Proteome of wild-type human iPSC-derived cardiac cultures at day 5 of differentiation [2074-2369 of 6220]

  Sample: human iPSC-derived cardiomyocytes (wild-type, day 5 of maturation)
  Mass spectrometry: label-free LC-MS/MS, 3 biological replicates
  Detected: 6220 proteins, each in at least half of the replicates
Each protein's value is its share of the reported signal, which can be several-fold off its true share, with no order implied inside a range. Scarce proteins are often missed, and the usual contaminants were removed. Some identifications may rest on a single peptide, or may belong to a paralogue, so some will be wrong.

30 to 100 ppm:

| symbol | description |
| --- | --- |
| AAAS | Aladin |
| AACS | Acetoacetyl-CoA synthetase |
| AAMP | Angio-associated migratory cell protein |
| AARSD1 | Alanyl-tRNA editing protein Aarsd1 |
| ABT1 | Activator of basal transcription 1 |
| ACOT13 | Acyl-coenzyme A thioesterase 13 |
| ACOT9 | Acyl-coenzyme A thioesterase 9, mitochondrial |
| ACSL4 | Long-chain-fatty-acid--CoA ligase 4 |
| ADAR | Double-stranded RNA-specific adenosine deaminase |
| ADK | Adenosine kinase |
| ADPGK | ADP-dependent glucokinase |
| AGPAT4 | 1-acyl-sn-glycerol-3-phosphate acyltransferase delta |
| AIDA | Axin interactor, dorsalization-associated protein |
| AIP | AH receptor-interacting protein |
| AK3 | GTP:AMP phosphotransferase AK3, mitochondrial |
| AKR1C1 | Aldo-keto reductase family 1 member C1 |
| ALDH1B1 | Aldehyde dehydrogenase X, mitochondrial |
| ALDH2 | Aldehyde dehydrogenase, mitochondrial |
| ANKFY1 | Rabankyrin-5 |
| ANKRD16 | Ankyrin repeat domain-containing protein 16 |
| ANKRD17 | Ankyrin repeat domain-containing protein 17 |
| AP1S2 | AP complex subunit sigma |
| APPL1 | DCC-interacting protein 13-alpha |
| ASH2L | Set1/Ash2 histone methyltransferase complex subunit ASH2 |
| ASL | Argininosuccinate lyase |
| ATL3 | Atlastin-3 |
| ATM | Serine-protein kinase ATM |
| ATP2B1 | Plasma membrane calcium-transporting ATPase 1 |
| ATRAID | All-trans retinoic acid-induced differentiation factor |
| BPTF | Nucleosome-remodeling factor subunit BPTF |
| BRD3 | Bromodomain-containing protein 3 |
| BRD4 | Bromodomain-containing protein 4 |
| BROX | BRO1 domain-containing protein BROX |
| C12orf43 | Protein CUSTOS |
| C16orf87 | UPF0547 protein C16orf87 |
| C4orf33 | UPF0462 protein C4orf33 |
| C5orf22 | UPF0489 protein C5orf22 |
| CAB39 | Calcium-binding protein 39 |
| CAPN5 | Calpain-5 |
| CCDC167 | Coiled-coil domain-containing protein 167 |
| CD200 | OX-2 membrane glycoprotein |
| CD2AP | CD2-associated protein |
| CDC40 | Pre-mRNA-processing factor 17 |
| CECR2 | Chromatin remodeling regulator CECR2 |
| CFAP20 | Cilia- and flagella-associated protein 20 |
| CFAP298 | Cilia- and flagella-associated protein 298 |
| CHAMP1 | Chromosome alignment-maintaining phosphoprotein 1 |
| CHEK2 | Serine/threonine-protein kinase Chk2 |
| CKMT1A | Creatine kinase U-type, mitochondrial |
| CMBL | Carboxymethylenebutenolidase homolog |
| CMC1 | COX assembly mitochondrial protein homolog |
| CMTR1 | Cap-specific mRNA (nucleoside-2'-O-)-methyltransferase 1 |
| COMMD3 | COMM domain-containing protein 3 |
| CPD | Carboxypeptidase D |
| CPOX | Oxygen-dependent coproporphyrinogen-III oxidase, mitochondrial |
| CPT2 | Carnitine O-palmitoyltransferase 2, mitochondrial |
| CRYZ | Quinone oxidoreductase |
| CTSZ | Cathepsin Z |
| CUL4B | Cullin-4B |
| CUL5 | Cullin-5 |
| CWC22 | Pre-mRNA-splicing factor CWC22 homolog |
| CXADR | Coxsackievirus and adenovirus receptor |
| CYB5R2 | NADH-cytochrome b5 reductase 2 |
| DCTN3 | Dynactin subunit 3 |
| DDX31 | ATP-dependent DNA helicase DDX31 |
| DDX3Y | ATP-dependent RNA helicase DDX3Y |
| DHODH | Dihydroorotate dehydrogenase (quinone), mitochondrial |
| DHRS1 | Dehydrogenase/reductase SDR family member 1 |
| DHRS11 | Dehydrogenase/reductase SDR family member 11 |
| DHX38 | Pre-mRNA-splicing factor ATP-dependent RNA helicase PRP16 |
| DIS3L2 | DIS3-like exonuclease 2 |
| DNAAF5 | Dynein axonemal assembly factor 5 |
| DNAJC11 | DnaJ homolog subfamily C member 11 |
| DNTTIP2 | Deoxynucleotidyltransferase terminal-interacting protein 2 |
| DOCK1 | Dedicator of cytokinesis protein 1 |
| DPY19L1 | Protein C-mannosyl-transferase DPY19L1 |
| DVL2 | Segment polarity protein dishevelled homolog DVL-2 |
| EEF1AKMT2 | EEF1A lysine methyltransferase 2 |
| EEFSEC | Selenocysteine-specific elongation factor |
| EIF2B2 | Translation initiation factor eIF2B subunit beta |
| EIF2B5 | Translation initiation factor eIF-2B subunit epsilon |
| ELOF1 | Transcription elongation factor 1 homolog |
| ELP3 | Elongator complex protein 3 |
| EP400 | E1A-binding protein p400 |
| EPHB2 | Ephrin type-B receptor 2 |
| EPS15 | Epidermal growth factor receptor substrate 15 |
| EXOC4 | Exocyst complex component 4 |
| EXT1 | Exostosin-1 |
| FAM118B | Protein FAM118B |
| FAM162A | Protein FAM162A |
| FAM76B | Protein FAM76B |
| FDXR | NADPH:adrenodoxin oxidoreductase, mitochondrial |
| FN1 | Fibronectin |
| FTL | Ferritin light chain |
| GABPA | GA-binding protein alpha chain |
| GNL3 | Guanine nucleotide-binding protein-like 3 |
| GNPAT | Dihydroxyacetone phosphate acyltransferase |
| GOLIM4 | Golgi integral membrane protein 4 |
| GOLPH3 | Golgi phosphoprotein 3 |
| GPX8 | Glutathione peroxidase |
| GRB2 | Growth factor receptor-bound protein 2 |
| GRPEL1 | GrpE protein homolog 1, mitochondrial |
| GSS | Glutathione synthetase |
| GSTK1 | Glutathione S-transferase kappa 1 |
| GTF3C2 | General transcription factor 3C polypeptide 2 |
| GTF3C3 | General transcription factor 3C polypeptide 3 |
| GULP1 | PTB domain-containing engulfment adapter protein 1 |
| HAUS8 | HAUS augmin-like complex subunit 8 |
| HCCS | Holocytochrome c-type synthase |
| HIP1 | Huntingtin-interacting protein 1 |
| IDH3B | Isocitrate dehydrogenase [NAD] subunit beta, mitochondrial |
| INF2 | Inverted formin-2 |
| INPPL1 | Phosphatidylinositol 3,4,5-trisphosphate 5-phosphatase 2 |
| IRAK4 | Interleukin-1 receptor-associated kinase 4 |
| ISOC1 | Isochorismatase domain-containing protein 1 |
| IWS1 | Protein IWS1 homolog |
| KCTD15 | BTB/POZ domain-containing protein KCTD15 |
| KIAA0100 | KIAA0100, isoform CRA_a |
| L2HGDH | L-2-hydroxyglutarate dehydrogenase, mitochondrial |
| LAMA5 | Laminin subunit alpha-5 |
| LGR4 | Leucine-rich repeat-containing G-protein coupled receptor 4 |
| LPCAT1 | Lysophosphatidylcholine acyltransferase 1 |
| LRBA | Lipopolysaccharide-responsive and beige-like anchor protein |
| LRRFIP1 | Leucine-rich repeat flightless-interacting protein 1 |
| LSG1 | Large subunit GTPase 1 homolog |
| LSM14A | Protein LSM14 homolog A |
| MAD1L1 | Mitotic spindle assembly checkpoint protein MAD1 |
| MAP4K5 | Mitogen-activated protein kinase kinase kinase kinase 5 |
| MAPK3 | Mitogen-activated protein kinase 3 |
| MAT2B | Methionine adenosyltransferase 2 subunit beta |
| METTL14 | N(6)-adenosine-methyltransferase non-catalytic subunit METTL14 |
| METTL3 | N(6)-adenosine-methyltransferase catalytic subunit METTL3 |
| MFSD9 | Major facilitator superfamily domain-containing protein 9 |
| MIER1 | Mesoderm induction early response protein 1 |
| MRPL14 | Large ribosomal subunit protein uL14m |
| MRPL19 | Large ribosomal subunit protein bL19m |
| MRPL4 | Large ribosomal subunit protein uL4m |
| MRPL42 | Large ribosomal subunit protein mL42 |
| MRPS22 | Small ribosomal subunit protein mS22 |
| MTHFD2 | Methenyltetrahydrofolate cyclohydrolase |
| MTR | Methionine synthase |
| MYEF2 | Myelin expression factor 2 |
| MYL2 | Myosin regulatory light chain 2, ventricular/cardiac muscle isoform |
| MYOM1 | Myomesin-1 |
| MYORG | Myogenesis-regulating glycosidase |
| NAA50 | N-alpha-acetyltransferase 50 |
| NACC1 | Nucleus accumbens-associated protein 1 |
| NDUFA12 | NADH dehydrogenase [ubiquinone] 1 alpha subcomplex subunit 12 |
| NDUFA13 | NADH dehydrogenase [ubiquinone] 1 alpha subcomplex subunit 13 |
| NDUFB7 | NADH dehydrogenase [ubiquinone] 1 beta subcomplex subunit 7 |
| NDUFS4 | NADH dehydrogenase [ubiquinone] iron-sulfur protein 4, mitochondrial |
| NDUFS7 | Complex I-20kD |
| NEBL | Nebulette |
| NFYB | Nuclear transcription factor Y subunit beta |
| NIPBL | Nipped-B protein |
| NIPSNAP2 | Protein NipSnap homolog 2 |
| NKAP | NF-kappa-B-activating protein |
| NKRF | NF-kappa-B-repressing factor |
| NME7 | Nucleoside diphosphate kinase homolog 7 |
| NTMT1 | N-terminal Xaa-Pro-Lys N-methyltransferase 1 |
| NUP160 | Nuclear pore complex protein Nup160 |
| NVL | Nuclear valosin-containing protein-like |
| OCLN | Occludin |
| OGT | UDP-N-acetylglucosamine--peptide N-acetylglucosaminyltransferase 110 kDa subunit |
| ORC2 | Origin recognition complex subunit 2 |
| ORC3 | Origin recognition complex subunit 3 |
| OSBPL8 | Oxysterol-binding protein-related protein 8 |
| P3H3 | Prolyl 3-hydroxylase 3 |
| PARVA | Alpha-parvin |
| PBX2 | Pre-B-cell leukemia transcription factor 2 |
| PDE3A | cGMP-inhibited 3',5'-cyclic phosphodiesterase 3A |
| PDXK | Pyridoxal kinase |
| PFDN6 | Prefoldin subunit 6 |
| PIGS | GPI-anchor transamidase component PIGS |
| PIR | Pirin |
| PLCB3 | 1-phosphatidylinositol 4,5-bisphosphate phosphodiesterase beta-3 |
| PLPBP | Pyridoxal phosphate homeostasis protein |
| PNPLA6 | Patatin-like phospholipase domain-containing protein 6 |
| POFUT1 | GDP-fucose protein O-fucosyltransferase 1 |
| POLB | DNA polymerase beta |
| POLR1A | DNA-directed RNA polymerase subunit |
| POLR2L | DNA-directed RNA polymerases I, II, and III subunit RPABC5 |
| POLR3C | DNA-directed RNA polymerase III subunit RPC3 |
| PPAN-P2RY11 | HCG2039996 |
| PPP1CC | Serine/threonine-protein phosphatase PP1-gamma catalytic subunit |
| PPP2R5C | Serine/threonine-protein phosphatase 2A 56 kDa regulatory subunit gamma isoform |
| PRKACA | cAMP-dependent protein kinase catalytic subunit alpha |
| PRKAR1A | cAMP-dependent protein kinase type I-alpha regulatory subunit |
| PROCR | Endothelial protein C receptor |
| PRPSAP2 | Phosphoribosyl pyrophosphate synthase-associated protein 2 |
| PSMA6 | Proteasome subunit alpha type-6 |
| PSMD4 | 26S proteasome non-ATPase regulatory subunit 4 |
| PSTPIP2 | Proline-serine-threonine phosphatase-interacting protein 2 |
| PTPN13 | Tyrosine-protein phosphatase non-receptor type 13 |
| PTPN23 | Tyrosine-protein phosphatase non-receptor type 23 |
| PTRH1 | Probable peptidyl-tRNA hydrolase |
| PTRH2 | Aminoacyl-tRNA hydrolase |
| PXN | Paxillin |
| PYURF | Protein preY, mitochondrial |
| RAB3D | Ras-related protein Rab-3D |
| RAB8A | Ras-related protein Rab-8A |
| RACGAP1 | Rac GTPase-activating protein 1 |
| RAD21 | Double-strand-break repair protein rad21 homolog |
| RAI14 | Ankycorbin |
| RALGAPA1 | Ral GTPase-activating protein subunit alpha-1 |
| RBM7 | RNA binding motif protein 7, isoform CRA_c |
| RFX3 | Transcription factor RFX3 |
| RIOX1 | Ribosomal oxygenase 1 |
| RLIG1 | RNA ligase 1 |
| RNF2 | E3 ubiquitin-protein ligase RING2 |
| RNF20 | E3 ubiquitin-protein ligase BRE1A |
| ROCK1 | Rho-associated protein kinase 1 |
| ROCK2 | Rho-associated protein kinase 2 |
| RPL31 | 60S ribosomal protein L31 |
| RRP1 | Ribosomal RNA processing protein 1 homolog A |
| RRP7A | Ribosomal RNA-processing protein 7 homolog A |
| RTF1 | RNA polymerase-associated protein RTF1 homolog |
| RTF2 | Replication termination factor 2 |
| RTKN | Rhotekin |
| SALL2 | Sal-like protein 2 |
| SAMD11 | Sterile alpha motif domain-containing protein 11 |
| SBDS | Ribosome maturation protein SBDS |
| SCAF8 | SR-related and CTD-associated factor 8 |
| SCPEP1 | Retinoid-inducible serine carboxypeptidase |
| SCRN2 | Secernin-2 |
| SEC24D | Protein transport protein Sec24D |
| SEC63 | Translocation protein SEC63 homolog |
| SERPINB1 | Leukocyte elastase inhibitor |
| SFSWAP | Splicing factor, suppressor of white-apricot homolog |
| SFXN1 | Sideroflexin-1 |
| SGF29 | SAGA-associated factor 29 |
| SH3BP1 | SH3 domain-binding protein 1 |
| SH3BP4 | SH3 domain-binding protein 4 |
| SHOC2 | Leucine-rich repeat protein SHOC-2 |
| SHTN1 | Shootin-1 |
| SIX5 | Homeobox protein SIX5 |
| SKP2 | S-phase kinase-associated protein 2 |
| SLC25A1 | Tricarboxylate transport protein, mitochondrial |
| SLC27A3 | Solute carrier family 27 (Fatty acid transporter), member 3, isoform CRA_d |
| SLX9 | Ribosome biogenesis protein SLX9 homolog |
| SMARCC2 | SWI/SNF complex subunit SMARCC2 |
| SNRPF | Small nuclear ribonucleoprotein F |
| SRA1 | Steroid receptor RNA activator 1 |
| SRRM2 | Serine/arginine repetitive matrix protein 2 |
| SRSF4 | Serine/arginine-rich-splicing factor 4 |
| STAG2 | Cohesin subunit SA-2 |
| STAM | Signal transducing adapter molecule 1 |
| STAMBP | STAM-binding protein |
| STAT3 | Signal transducer and activator of transcription 3 |
| STUB1 | E3 ubiquitin-protein ligase CHIP |
| STX7 | Syntaxin-7 |
| STXBP2 | Syntaxin-binding protein 2 |
| SUCLG1 | Succinate--CoA ligase [ADP/GDP-forming] subunit alpha, mitochondrial |
| TCHP | Trichoplein keratin filament-binding protein |
| TIMM29 | Mitochondrial import inner membrane translocase subunit Tim29 |
| TMEM214 | Transmembrane protein 214 |
| TNKS1BP1 | 182 kDa tankyrase-1-binding protein |
| TNPO3 | Transportin-3 |
| TRAPPC9 | Trafficking protein particle complex subunit 9 |
| TRIM25 | E3 ubiquitin/ISG15 ligase TRIM25 |
| TRIP11 | Thyroid receptor-interacting protein 11 |
| TRMT11 | tRNA (guanine(10)-N(2))-methyltransferase TRMT11 |
| TRRAP | Transformation/transcription domain-associated protein |
| TSG101 | Tumor susceptibility gene 101 protein |
| TSR1 | Pre-rRNA-processing protein TSR1 homolog |
| TTC1 | Tetratricopeptide repeat protein 1 |
| TWF1 | Twinfilin-1 |
| U2SURP | U2 snRNP-associated SURP motif-containing protein |
| UBE2A | Ubiquitin-conjugating enzyme E2 A |
| UBE2G2 | Ubiquitin-conjugating enzyme E2 G2 |
| UBE2J1 | Ubiquitin-conjugating enzyme E2 J1 |
| UBE2S | Ubiquitin-conjugating enzyme E2 S |
| UBLCP1 | Ubiquitin-like domain-containing CTD phosphatase 1 |
| UFL1 | E3 UFM1-protein ligase 1 |
| UPRT | Uracil phosphoribosyltransferase homolog |
| UQCC2 | Mitochondrial nucleoid factor 1 |
| USP28 | Ubiquitin carboxyl-terminal hydrolase 28 |
| USP8 | Ubiquitin carboxyl-terminal hydrolase 8 |
| UTP20 | Small subunit processome component 20 homolog |
| VIRMA | Protein virilizer homolog |
| VPS25 | Vacuolar protein-sorting-associated protein 25 |
| VTI1A | Vesicle transport through interaction with t-SNAREs homolog 1A |
| WASL | Actin nucleation-promoting factor WASL |
| WDFY1 | WD repeat and FYVE domain-containing protein 1 |
| WDR12 | Ribosome biogenesis protein WDR12 |
| WDR13 | WD repeat-containing protein 13 |
| WDR54 | WD repeat-containing protein 54 |
| WDR70 | WD repeat-containing protein 70 |
| XPO7 | Exportin-7 |
| XXYLT1 | Xyloside xylosyltransferase 1 |
| YIF1A | Protein YIF1A |
| YJU2 | Splicing factor YJU2 |
| ZAP70 | Tyrosine-protein kinase ZAP-70 |
| ZC3H15 | Zinc finger CCCH domain-containing protein 15 |
| ZMYM3 | Zinc finger MYM-type protein 3 |
| ZNG1B | Zinc-regulated GTPase metalloprotein activator 1B |